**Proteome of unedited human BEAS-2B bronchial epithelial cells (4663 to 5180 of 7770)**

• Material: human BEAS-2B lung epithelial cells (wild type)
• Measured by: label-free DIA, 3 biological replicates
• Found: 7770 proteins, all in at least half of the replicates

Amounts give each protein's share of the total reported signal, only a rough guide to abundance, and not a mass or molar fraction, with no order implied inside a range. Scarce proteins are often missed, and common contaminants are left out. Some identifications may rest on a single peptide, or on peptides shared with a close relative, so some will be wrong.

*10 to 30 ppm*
• ACAD8 [Q9UKU7]
• ACTMAP [Q5BKX5]
• ACY1 [Q03154]
• ADAMTSL4 [Q6UY14]
• AFG2B [Q9BVQ7]
• AHDC1 [Q5TGY3]
• AIFM2 [Q9BRQ8]
• AKAP1 [Q92667]
• AKT3 [Q9Y243]
• ALG1 [Q9BT22]
• ALG13 [Q9NP73]
• ALG2 [Q9H553]
• ALKBH4 [Q9NXW9]
• ALS2 [Q96Q42]
• AMPH [P49418]
• ANKRD34C [P0C6C1]
• ANTXR2 [P58335]
• APBB2 [Q92870]
• APOBEC3C [Q9NRW3]
• APTX [Q7Z2E3]
• ARAP1 [Q96P48]
• ARHGAP5 [Q13017]
• ARHGEF11 [O15085]
• ARHGEF40 [Q8TER5]
• ARHGEF6 [Q15052]
• ARID1B [Q8NFD5]
• ARL5B/ARL5A [Q96KC2]
• ARMH3 [Q5T2E6]
• ASB6 [Q9NWX5]
• ATM [Q13315]
• ATP11B [Q9Y2G3]
• ATP11C [Q8NB49]
• ATP2C1 [P98194]
• ATRN [O75882]
• ATXN1 [P54253]
• B3GAT3 [O94766]
• BAG4 [O95429]
• BAP1 [Q92560]
• BCL2L1 [Q07817]
• BCL3 [P20749]
• BDH2 [Q9BUT1]
• BLOC1S4 [Q9NUP1]
• BRAF [P15056]
• BTD [P43251]
• BUD23 [O43709]
• C1GALT1C1 [Q96EU7]
• C2CD2 [Q9Y426]
• C3 [P01024]
• C8orf82 [Q6P1X6]
• CAAP1 [Q9H8G2]
• CAMLG [P49069]
• CAMSAP1 [Q5T5Y3]
• CAMSAP2 [Q08AD1]
• CANT1 [Q8WVQ1]
• CARMIL1 [Q5VZK9]
• CARNMT1 [Q8N4J0]
• CASP2 [P42575]
• CBX8 [Q9HC52]
• CCDC12 [Q8WUD4]
• CCDC137 [Q6PK04]
• CCDC25 [Q86WR0]
• CCDC77 [Q9BR77]
• CCDC85C [A6NKD9]
• CCDC92 [Q53HC0]
• CCNYL1 [Q8N7R7]
• CCP110 [O43303]
• CCSER1 [Q9C0I3]
• CD320 [Q9NPF0]
• CD47 [Q08722]
• CDC37L1 [Q7L3B6]
• CDC42BPA [Q5VT25]
• CDC42EP3 [Q9UKI2]
• CDCA3 [Q99618]
• CDK18 [Q07002]
• CDKN2C [P42773]
• CDS2 [O95674]
• CENPS [Q8N2Z9]
• CENPU [Q71F23]
• CEP78 [Q5JTW2]
• CERS2 [Q96G23]
• CHCHD2 [Q9Y6H1]
• CHCHD5 [Q9BSY4]
• CHID1 [Q9BWS9]
• CHN1 [P15882]
• CHURC1 [Q8WUH1]
• CIAO2A [Q9H5X1]
• CIZ1 [Q9ULV3]
• CLP1 [Q92989]
• CLU [P10909]
• CMBL [Q96DG6]
• CNPY2 [Q9Y2B0]
• COG2 [Q14746]
• COG3 [Q96JB2]
• COL6A1 [P12109]
• COL8A1 [P27658]
• COQ10B [Q9H8M1]
• COQ7 [Q99807]
• COQ8B [Q96D53]
• CORO1A [P31146]
• COX16 [Q9P0S2]
• CRIM1 [Q9NZV1]
• CROT [Q9UKG9]
• CRYBG3 [Q68DQ2]
• CSNK1G1 [Q9HCP0]
• CXXC1 [Q9P0U4]
• CYLD [Q9NQC7]
• DAXX [Q9UER7]
• DCAF1 [Q9Y4B6]
• DDX10 [Q13206]
• DDX19B [Q9UMR2]
• DDX60 [Q8IY21]
• DENND5B [Q6ZUT9]
• DHRS7B [Q6IAN0]
• DHTKD1 [Q96HY7]
• DHX33 [Q9H6R0]
• DHX35 [Q9H5Z1]
• DHX40 [Q8IX18]
• DIAPH2 [O60879]
• DIP2B [Q9P265]
• DIS3L [Q8TF46]
• DOHH [Q9BU89]
• DPH1 [Q9BZG8]
• DPP7 [Q9UHL4]
• DPYD [Q12882]
• DTWD2 [Q8NBA8]
• DTX3 [Q8N9I9]
• DUS2 [Q9NX74]
• DXO [O77932]
• DYM [Q7RTS9]
• EFR3A [Q14156]
• ELP5 [Q8TE02]
• EMC3 [Q9P0I2]
• ENPP1 [P22413]
• ENTPD4 [Q9Y227]
• EP300 [Q09472]
• EP400 [Q96L91]
• ERCC1 [P07992]
• ERICH1 [Q86X53]
• ETV6 [P41212]
• EXT2 [Q93063]
• EYA4 [O95677]
• EZH2 [Q15910]
• F2R [P25116]
• F8A1 [P23610]
• FAM111A [Q96PZ2]
• FAM120B [Q96EK7]
• FAM120C [Q9NX05]
• FAM3A [P98173]
• FAM83D [Q9H4H8]
• FAR1 [Q8WVX9]
• FARS2 [O95363]
• FASTKD5 [Q7L8L6]
• FBXL20 [Q96IG2]
• FBXL6 [Q8N531]
• FBXO4 [Q9UKT5]
• FCHO2 [Q0JRZ9]
• FKBP7 [Q9Y680]
• FN3K [Q9H479]
• FRMD8 [Q9BZ67]
• FSD1 [Q9BTV5]
• FUT8 [Q9BYC5]
• FZD7 [O75084]
• GAS2L1 [Q99501]
• GCC2 [Q8IWJ2]
• GCFC2 [P16383]
• GDE1 [Q9NZC3]
• GEMIN8 [Q9NWZ8]
• GGA3 [Q9NZ52]
• GHDC [Q8N2G8]
• GIGYF1 [O75420]
• GJA1 [P17302]
• GLIPR1 [P48060]
• GLRX2 [Q9NS18]
• GLUL [P15104]
• GMDS [O60547]
• GNAI3 [P08754]
• GNPAT [O15228]
• GOLGA1 [Q92805]
• GPSM1 [Q86YR5]
• GXYLT1 [Q4G148]
• HACL1 [Q9UJ83]
• HAUS1 [Q96CS2]
• HDAC7 [Q8WUI4]
• HERC2 [O95714]
• HMG20B [Q9P0W2]
• HSD17B7 [P56937]
• HSP90AA4P [Q58FG1]
• HSPA12A [O43301]
• HTT [P42858]
• IBA57 [Q5T440]
• IER3IP1 [Q9Y5U9]
• IFRD2 [Q12894]
• IFT27 [Q9BW83]
• IFT81 [Q8WYA0]
• IGF1R [P08069]
• IGFBP7 [Q16270]
• IL17RA [Q96F46]
• IL1B [P01584]
• IL1RAP [Q9NPH3]
• INPP5F [Q9Y2H2]
• INTS14 [Q96SY0]
• INTS8 [Q75QN2]
• INTS9 [Q9NV88]
• IP6K1 [Q92551]
• IPO13 [O94829]
• IRAK1 [P51617]
• ITGB5 [P18084]
• ITM2B [Q9Y287]
• JADE1 [Q6IE81]
• KAT2B [Q92831]
• KCTD2 [Q14681]
• KIF18B [Q86Y91]
• KIF21A [Q7Z4S6]
• KLHL9 [Q9P2J3]
• KMT2B [Q9UMN6]
• KPTN [Q9Y664]
• KRI1 [Q8N9T8]
• L1RE1 [Q9UN81]
• LAMA5 [O15230]
• LATS1 [O95835]
• LGALS8 [O00214]
• LHPP [Q9H008]
• LIPE [Q05469]
• LMBR1L/LMBR1 [Q6UX01]
• LOXL1 [Q08397]
• LPAR1 [Q92633]
• LPCAT2 [Q7L5N7]
• LPCAT4 [Q643R3]
• LRRC15 [Q8TF66]
• LRRC42 [Q9Y546]
• LRRC8C [Q8TDW0]
• LYAR [Q9NX58]
• LYRM7 [Q5U5X0]
• MAGI3 [Q5TCQ9]
• MALT1 [Q9UDY8]
• MAN2B2 [Q9Y2E5]
• MAP2K1 [Q02750]
• MAPK12 [P53778]
• MBD3 [O95983]
• MCOLN1 [Q9GZU1]
• ME3 [Q16798]
• MEAK7 [Q6P9B6]
• MECR [Q9BV79]
• MED6 [O75586]
• MFN1 [Q8IWA4]
• MFN2 [O95140]
• MICAL2 [O94851]
• MIF4GD [A9UHW6]
• MINK1 [Q8N4C8]
• MIS18A [Q9NYP9]
• MIS18BP1 [Q6P0N0]
• MOSPD1 [Q9UJG1]
• MPC2 [O95563]
• MRPL20 [Q9BYC9]
• MRPL27 [Q9P0M9]
• MRPL3 [P09001]
• MRPL46 [Q9H2W6]
• MRPL48 [Q96GC5]
• MRPL52 [Q86TS9]
• MRPS10 [P82664]
• MRPS18C [Q9Y3D5]
• MRPS25 [P82663]
• MRPS6 [P82932]
• MRTFB [Q9ULH7]
• MSL1 [Q68DK7]
• MT-CO3 [P00414]
• MT-ND5 [P03915]
• MTFMT [Q96DP5]
• MTFR1 [Q15390]
• MTFR1L [Q9H019]
• MTIF2 [P46199]
• MTMR14 [Q8NCE2]
• MTRR [Q9UBK8]
• MTSS2 [Q765P7]
• MTX3 [Q5HYI7]
• MYD88 [Q99836]
• MZT1 [Q08AG7]
• MZT2B [Q6NZ67]
• NAA25 [Q14CX7]
• NANP [Q8TBE9]
• NCKAP5L [Q9HCH0]
• NCOA7 [Q8NI08]
• NCOR1 [O75376]
• NDUFA8 [P51970]
• NDUFAF5 [Q5TEU4]
• NEK6 [Q9HC98]
• NELFA [Q9H3P2]
• NFAT5 [O94916]
• NFIX [Q14938]
• NFKBIE [O00221]
• NHLRC3 [Q5JS37]
• NKIRAS2 [Q9NYR9]
• NME6 [O75414]
• NOL8 [Q76FK4]
• NPEPL1 [Q8NDH3]
• NSRP1 [Q9H0G5]
• NTAN1 [Q96AB6]
• NUDT15 [Q9NV35]
• NUDT16 [Q96DE0]
• NUP42 [O15504]
• ORC6 [Q9Y5N6]
• OTUD7B [Q6GQQ9]
• OXA1L [Q15070]
• PAAT [Q9H8K7]
• PACC1 [Q9H813]
• PARP12 [Q9H0J9]
• PARP2 [Q9UGN5]
• PAXX [Q9BUH6]
• PCF11 [O94913]
• PDCD2 [Q16342]
• PDK2 [Q15119]
• PECR [Q9BY49]
• PEDS1 [A5PLL7]
• PEX1 [O43933]
• PEX6 [Q13608]
• PFKFB4 [Q16877]
• PGM2L1 [Q6PCE3]
• PHF10 [Q8WUB8]
• PHKA2 [P46019]
• PHLDA1 [Q8WV24]
• PHLDA2 [Q53GA4]
• PIGO [Q8TEQ8]
• PIK3R1 [P27986]
• PIK3R4 [Q99570]
• PIP4P1 [Q86T03]
• PKP4 [Q99569]
• PLAT [P00750]
• PLEKHA1 [Q9HB21]
• PLEKHF1 [Q96S99]
• PMS1 [P54277]
• PNPLA2 [Q96AD5]
• PNPLA8 [Q9NP80]
• POC5 [Q8NA72]
• POLG2 [Q9UHN1]
• POMGNT1 [Q8WZA1]
• POMGNT2 [Q8NAT1]
• POMK [Q9H5K3]
• POMP [Q9Y244]
• POTEI [P0CG38]
• PPHLN1 [Q8NEY8]
• PPP3CB [P16298]
• PPP6R2 [O75170]
• PRKAB1 [Q9Y478]
• PROSER2 [Q86WR7]
• PRR14 [Q9BWN1]
• PRSS23 [O95084]
• PRTFDC1 [Q9NRG1]
• PRXL2B [Q8TBF2]
• PSMG3 [Q9BT73]
• PSMG4 [Q5JS54]
• PTAR1 [Q7Z6K3]
• PTCD1 [O75127]
• PTEN [P60484]
• PTOV1 [Q86YD1]
• PTPRE [P23469]
• PWWP2A [Q96N64]
• QRSL1 [Q9H0R6]
• RAB22A [Q9UL26]
• RAB27B [O00194]
• RAB30 [Q15771]
• RAB3D [O95716]
• RAB4B [P61018]
• RABL2A/RABL2B [Q9UBK7]
• RALGAPB [Q86X10]
• RALGPS2 [Q86X27]
• RANBP10 [Q6VN20]
• RAPGEF1 [Q13905]
• RBCK1 [Q9BYM8]
• RBFA [Q8N0V3]
• RBM19 [Q9Y4C8]
• RBM33 [Q96EV2]
• RBSN [Q9H1K0]
• RERE [Q9P2R6]
• RFX1 [P22670]
• RHOB [P62745]
• RHOF [Q9HBH0]
• RIGI [O95786]
• RMC1 [Q96DM3]
• RND3 [P61587]
• RNF126 [Q9BV68]
• RNF31 [Q96EP0]
• RNF34 [Q969K3]
• RPL3L [Q92901]
• RPP14 [O95059]
• RPS6KA4 [O75676]
• RPS6KB2 [Q9UBS0]
• RPTOR [Q8N122]
• RRM2B [Q7LG56]
• RRP36 [Q96EU6]
• RSBN1L [Q6PCB5]
• RSPRY1 [Q96DX4]
• RUNX1 [Q01196]
• RUSC1 [Q9BVN2]
• RUSF1 [Q96GQ5]
• RXRA [P19793]
• S1PR3 [Q99500]
• SCLY [Q96I15]
• SCO1 [O75880]
• SDHD [O14521]
• SELENON [Q9NZV5]
• SENP1 [Q9P0U3]
• SENP3 [Q9H4L4]
• SEPHS2 [Q99611]
• SERF2 [P84101]
• SGF29 [Q96ES7]
• SH3BP2 [P78314]
• SIRPA [P78324]
• SLC25A15 [Q9Y619]
• SLC25A29 [Q8N8R3]
• SLC26A6 [Q9BXS9]
• SLC38A10 [Q9HBR0]
• SLC38A7 [Q9NVC3]
• SLC39A10 [Q9ULF5]
• SMARCAD1 [Q9H4L7]
• SMC5 [Q8IY18]
• SMYD2 [Q9NRG4]
• SNX11 [Q9Y5W9]
• SP110 [Q9HB58]
• SPTY2D1 [Q68D10]
• SRCAP [Q6ZRS2]
• SRXN1 [Q9BYN0]
• STARD13 [Q9Y3M8]
• STARD7 [Q9NQZ5]
• STIM2 [Q9P246]
• STK11IP [Q8N1F8]
• STX16 [O14662]
• STX18 [Q9P2W9]
• STXBP4 [Q6ZWJ1]
• SYNJ1 [O43426]
• TAB2 [Q9NYJ8]
• TAF6L [Q9Y6J9]
• TAF9B [Q9HBM6]
• TANK [Q92844]
• TAP1 [Q03518]
• TBC1D10B [Q4KMP7]
• TBCC [Q15814]
• TBCEL [Q5QJ74]
• TCF20 [Q9UGU0]
• TERF2 [Q15554]
• TERF2IP [Q9NYB0]
• TFAP2A [P05549]
• TFB2M [Q9H5Q4]
• TFDP1 [Q14186]
• TGFB1 [P01137]
• TGS1 [Q96RS0]
• THADA [Q6YHU6]
• THTPA [Q9BU02]
• TIMM29 [Q9BSF4]
• TIMMDC1 [Q9NPL8]
• TIPIN [Q9BVW5]
• TLK1 [Q9UKI8]
• TM7SF3 [Q9NS93]
• TMEM11 [P17152]
• TMEM192 [Q8IY95]
• TMEM237 [Q96Q45]
• TMEM51 [Q9NW97]
• TMEM63A [O94886]
• TMEM68 [Q96MH6]
• TMEM87A [Q8NBN3]
• TMOD2 [Q9NZR1]
• TMUB2 [Q71RG4]
• TNIK [Q9UKE5]
• TP53RK [Q96S44]
• TRAF6 [Q9Y4K3]
• TRAFD1 [O14545]
• TRAPPC11 [Q7Z392]
• TRAPPC8 [Q9Y2L5]
• TRDMT1 [O14717]
• TRIM16 [O95361]
• TRIM24 [O15164]
• TRIM37 [O94972]
• TRIM65 [Q6PJ69]
• TRMT6 [Q9UJA5]
• TRMU [O75648]
• TRPM4 [Q8TD43]
• TSPY9/TSPY2/TSPY3/… [A0A494C1R9]
• TYK2 [P29597]
• UBQLN4 [Q9NRR5]
• ULBP3 [Q9BZM4]
• ULK3 [Q6PHR2]
• UNC119B [A6NIH7]
• URI1 [O94763]
• USE1 [Q9NZ43]
• USF1 [P22415]
• USF2 [Q15853]
• USP34 [Q70CQ2]
• UTP11 [Q9Y3A2]
• UTP25 [Q68CQ4]
• VARS2 [Q5ST30]
• VEZT [Q9HBM0]
• VHL [P40337]
• VIPAS39 [Q9H9C1]
• VMA12 [Q8N511]
• VMP1 [Q96GC9]
• VPS18 [Q9P253]
• VPS39 [Q96JC1]
• VPS50 [Q96JG6]
• VSIG10 [Q8N0Z9]
• VTI1A [Q96AJ9]
• WAC [Q9BTA9]
• WARS2 [Q9UGM6]
• WDR74 [Q6RFH5]
• WWP2 [O00308]
• WWTR1 [Q9GZV5]
• XPNPEP3 [Q9NQH7]
• XRCC3 [O43542]
• XYLT2 [Q9H1B5]
• YEATS2 [Q9ULM3]
• YIF1B [Q5BJH7]
• YRDC [Q86U90]
• YTHDC1 [Q96MU7]
• ZEB2 [O60315]
• ZHX2 [Q9Y6X8]
• ZMYND11 [Q15326]
• ZNF532 [Q9HCE3]
• ZNF609 [O15014]
• ZNF629 [Q9UEG4]
• ZNF768 [Q9H5H4]